## Chlorocebus sabaeus Serine/arginine-rich splicing factor 1 (SRSF1) [A0A0D9R014]

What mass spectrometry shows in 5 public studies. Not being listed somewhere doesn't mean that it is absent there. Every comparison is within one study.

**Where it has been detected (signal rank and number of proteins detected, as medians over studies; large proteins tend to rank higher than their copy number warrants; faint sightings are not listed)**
  COS-7 cells; no. 220 of 7900 (1 study)
  Vero E6 cells (Chlorocebus sabaeus with Severe acute respiratory syndrome coronavirus 2); no. 500 of 4300 (4 studies, 200 to 1600)
  Vero E6 cells; no. 1000 of 5100 (2 studies, 73 to 2000)